Reep3, Receptor expression-enhancing protein in Rattus norvegicus

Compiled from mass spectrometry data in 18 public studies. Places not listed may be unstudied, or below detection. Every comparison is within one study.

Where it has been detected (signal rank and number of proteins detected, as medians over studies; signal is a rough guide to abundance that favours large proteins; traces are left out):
- oligodendrocyte precursor cells — no. 1200 of 3400 (1 study)
- kidney — no. 2500 of 7600 (2 studies, 2200 to 2800)
- kidney tubules — no. 2400 of 5900 (1 study)
- glomerulus — no. 2800 of 6200 (1 study)
- heart primordium — no. 3200 of 7200 (1 study)
- liver — no. 2500 of 4100 (4 studies, 2000 to 2800)
- bone marrow mesenchymal stromal cells — no. 3400 of 7300 (1 study)
- NR8383 cells — no. 3100 of 6000 (1 study)
- spinal cord — no. 3300 of 6700 (2 studies, 2400 to 4100)
- INS-1E cells — no. 4200 of 10000 (1 study)
- primitive heart tube — no. 3600 of 7100 (1 study)
- submandibular gland — no. 3100 of 4700 (1 study)
- trigeminal ganglion — no. 3200 of 4800 (1 study)
- heart — no. 4500 of 6700 (1 study)
- cultured neuronal cells — no. 4400 of 6300 (1 study)

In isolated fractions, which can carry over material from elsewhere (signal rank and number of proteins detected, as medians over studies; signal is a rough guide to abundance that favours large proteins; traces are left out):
- L6 myoblasts, membranes — no. 1400 of 6200 (1 study)
- INS-1E cells, membranes — no. 2200 of 9300 (1 study)

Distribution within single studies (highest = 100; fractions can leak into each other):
- fractions of INS-1E cells: membranes 100, whole 38, nucleus 18, cytoplasm 18

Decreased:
- membrane-enriched fraction of rat L6 myoblast cell line differentiated into myotubes; 1 day of differentiation vs undifferentiated myoblasts: 1.4-fold (n=3)
- membrane-enriched fraction of rat L6 myoblast cell line differentiated into myotubes; 3 days of differentiation vs undifferentiated myoblasts: 2.1-fold (n=3)
- membrane-enriched fraction of rat L6 myoblast cell line differentiated into myotubes; 7-day myotubes vs undifferentiated myoblasts: 2.9-fold (n=3)

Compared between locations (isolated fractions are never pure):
- Rattus norvegicus INS-1E cells; cytoplasm vs total lysate: 3.2-fold lower (n=3)
- Rattus norvegicus INS-1E cells; membrane fraction vs total lysate: 2.1-fold higher (n=3)
- Rattus norvegicus INS-1E cells; nucleus vs total lysate: 2.2-fold lower (n=3)